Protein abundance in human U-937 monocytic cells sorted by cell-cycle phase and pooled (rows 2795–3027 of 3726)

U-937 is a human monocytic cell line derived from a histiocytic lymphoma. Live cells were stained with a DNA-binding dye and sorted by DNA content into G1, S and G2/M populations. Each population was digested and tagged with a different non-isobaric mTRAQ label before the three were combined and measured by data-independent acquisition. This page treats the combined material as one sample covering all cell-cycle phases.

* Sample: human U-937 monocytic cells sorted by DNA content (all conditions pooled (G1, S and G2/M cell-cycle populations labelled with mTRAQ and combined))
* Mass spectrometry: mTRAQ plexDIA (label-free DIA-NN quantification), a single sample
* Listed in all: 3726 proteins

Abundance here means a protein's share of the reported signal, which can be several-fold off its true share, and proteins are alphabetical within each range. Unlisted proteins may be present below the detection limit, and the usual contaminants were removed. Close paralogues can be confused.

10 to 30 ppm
* AARS2 [Q5JTZ9]
* ABCF3 [Q9NUQ8]
* ACSL5 [Q9ULC5]
* ACSS1 [Q9NUB1]
* ACTR8 [Q9H981]
* ADNP [Q9H2P0]
* AFG2B [Q9BVQ7]
* ALG13 [Q9NP73]
* AP3B1 [O00203]
* AP3M1 [Q9Y2T2]
* APIP [Q96GX9]
* APOOL [Q6UXV4]
* ARAP1 [Q96P48]
* ARID3A [Q99856]
* ARMC1 [Q9NVT9]
* ASPSCR1 [Q9BZE9]
* ATP5F1E/ATP5F1EP2 [P56381]
* ATXN2 [Q99700]
* BAG1 [Q99933]
* BDH1 [Q02338]
* BLOC1S2 [Q6QNY1]
* BTF3L4 [Q96K17]
* BUB1B [O60566]
* C1orf52 [Q8N6N3]
* C2orf49 [Q9BVC5]
* CASP7 [P55210]
* CCDC86 [Q9H6F5]
* CD63 [P08962]
* CDK2 [P24941]
* CDKN2AIP [Q9NXV6]
* CENPV [Q7Z7K6]
* CFDP1 [Q9UEE9]
* CHLSN [Q9BRJ6]
* CHMP2B [Q9UQN3]
* CIAO2A [Q9H5X1]
* CKS1B [P61024]
* CLN6 [Q9NWW5]
* COPS7B [Q9H9Q2]
* CRK [P46108]
* CRLF3 [Q8IUI8]
* CSTF1 [Q05048]
* CWC27 [Q6UX04]
* CWF19L2 [Q2TBE0]
* CXXC1 [Q9P0U4]
* CYB5R3 [P00387]
* CYFIP1 [Q7L576]
* CYFIP2 [Q96F07]
* DCAF13 [Q9NV06]
* DDX51 [Q8N8A6]
* DDX52 [Q9Y2R4]
* DEGS1 [O15121]
* DENND4B [O75064]
* DHX36 [Q9H2U1]
* DNAAF10 [Q96MX6]
* DUSP23 [Q9BVJ7]
* EARS2 [Q5JPH6]
* EDEM3 [Q9BZQ6]
* EEFSEC [P57772]
* EI24 [O14681]
* ELANE [P08246]
* ELL [P55199]
* ELP3 [Q9H9T3]
* EML4 [Q9HC35]
* EMSY [Q7Z589]
* ERBIN [Q96RT1]
* FAM193A [P78312]
* FANCD2 [Q9BXW9]
* FKBP7 [Q9Y680]
* FLI1 [Q01543]
* FNBP1 [Q96RU3]
* FNDC3A [Q9Y2H6]
* GLT8D1 [Q68CQ7]
* GMPPB [Q9Y5P6]
* GOLGA2 [Q08379]
* GOPC [Q9HD26]
* GTF3C1 [Q12789]
* HMMR [O75330]
* HPF1 [Q9NWY4]
* HSPA2 [P54652]
* ICAM3 [P32942]
* IDH3G [P51553]
* IMP3 [Q9NV31]
* INCENP [Q9NQS7]
* INPP1 [P49441]
* INTS2 [Q9H0H0]
* ISG15 [P05161]
* ISOC1 [Q96CN7]
* ITGAL [P20701]
* KANK2 [Q63ZY3]
* KBTBD11 [O94819]
* KDM5C [P41229]
* KIAA2013 [Q8IYS2]
* KIDINS220 [Q9ULH0]
* KIF20A [O95235]
* LAMTOR2 [Q9Y2Q5]
* LIG3 [P49916]
* LLPH [Q9BRT6]
* LMO7 [Q8WWI1]
* LNPK [Q9C0E8]
* LRRC40 [Q9H9A6]
* MAP1S [Q66K74]
* MAP2K3 [P46734]
* MBD2 [Q9UBB5]
* MDN1 [Q9NU22]
* METAP1D [Q6UB28]
* MFN2 [O95140]
* MIA2 [Q96PC5]
* MKLN1 [Q9UL63]
* MLEC [Q14165]
* MLH1 [P40692]
* MPHOSPH6 [Q99547]
* MPHOSPH8 [Q99549]
* MRGBP [Q9NV56]
* MRPL18 [Q9H0U6]
* MRPL46 [Q9H2W6]
* MRPL57 [Q9BQC6]
* MRPS10 [P82664]
* MTA1 [Q13330]
* MTR [Q99707]
* MTRF1 [O75570]
* MZT2B/MZT2A [Q6NZ67]
* NADK2 [Q4G0N4]
* NCEH1 [Q6PIU2]
* NDC1 [Q9BTX1]
* NDUFAF4 [Q9P032]
* NDUFS5 [O43920]
* NELFE [P18615]
* NEU1 [Q99519]
* NFATC2IP [Q8NCF5]
* NFKB2 [Q00653]
* NFYB [P25208]
* NMD3 [Q96D46]
* NOL11 [Q9H8H0]
* NOL7 [Q9UMY1]
* NOP9 [Q86U38]
* NOPCHAP1 [Q8N5I9]
* NSL1 [Q96IY1]
* NSMCE3 [Q96MG7]
* NUDT3 [O95989]
* NUP107 [P57740]
* NUP160 [Q12769]
* OGA [O60502]
* PCYT1A [P49585]
* PDIA5 [Q14554]
* PDPR [Q8NCN5]
* PELP1 [Q8IZL8]
* PES1 [O00541]
* PIK3CD [O00329]
* POLD1 [P28340]
* POLD3 [Q15054]
* POLR1E [Q9GZS1]
* POLR1F [Q3B726]
* POLR2F [P61218]
* POLR2J/POLR2J2/POLR2J3 [P52435]
* PPP1CB [P62140]
* PPP1R12A [O14974]
* PPP1R7 [Q15435]
* PPP6R3 [Q5H9R7]
* PRKAR2B [P31323]
* PRXL2A [Q9BRX8]
* QDPR [P09417]
* QTRT2 [Q9H974]
* RAB13 [P51153]
* RAMAC [Q9BTL3]
* RASSF2 [P50749]
* RBM12B [Q8IXT5]
* RBM42 [Q9BTD8]
* REEP4 [Q9H6H4]
* RIDA [P52758]
* RING1 [Q06587]
* RIOX2 [Q8IUF8]
* RMDN1 [Q96DB5]
* ROCK2 [O75116]
* RP2 [O75695]
* RPF2 [Q9H7B2]
* RRP7A [Q9Y3A4]
* RTCA [O00442]
* RUFY1 [Q96T51]
* RUNX3/RUNX2 [Q13761]
* S100B [P04271]
* SAAL1 [Q96ER3]
* SCRN3 [Q0VDG4]
* SEC16A [O15027]
* SEC23IP [Q9Y6Y8]
* SEC61A1 [P61619]
* SEC61B [P60468]
* SFSWAP [Q12872]
* SFXN3 [Q9BWM7]
* SKA1 [Q96BD8]
* SLC30A1 [Q9Y6M5]
* SMARCB1 [Q12824]
* SPCS3 [P61009]
* SPRYD7 [Q5W111]
* SRP19 [P09132]
* SSR3 [Q9UNL2]
* SSU72 [Q9NP77]
* STUB1 [Q9UNE7]
* SUPT6H [Q7KZ85]
* SURF6 [O75683]
* TAF8 [Q7Z7C8]
* TATDN1 [Q6P1N9]
* TBL2 [Q9Y4P3]
* TBL3 [Q12788]
* TBRG4 [Q969Z0]
* TIMM21 [Q9BVV7]
* TJAP1 [Q5JTD0]
* TLE3 [Q04726]
* TM9SF3 [Q9HD45]
* TMX4 [Q9H1E5]
* TNPO2 [O14787]
* TOX4 [O94842]
* TP53RK [Q96S44]
* TRIP12 [Q14669]
* UBAC2 [Q8NBM4]
* UBE2Q1 [Q7Z7E8]
* UBE4A [Q14139]
* UBL5 [Q9BZL1]
* UBR5 [O95071]
* UBXN7 [O94888]
* UQCRH [P07919]
* USP47 [Q96K76]
* USP48 [Q86UV5]
* UTP18 [Q9Y5J1]
* UTRN [P46939]
* VPS45 [Q9NRW7]
* WDR3 [Q9UNX4]
* WDR33 [Q9C0J8]
* WDR5 [P61964]
* WRAP73 [Q9P2S5]
* ZC3H14 [Q6PJT7]
* ZFP36L2 [P47974]
* ZNF318 [Q5VUA4]
* ZNF598 [Q86UK7]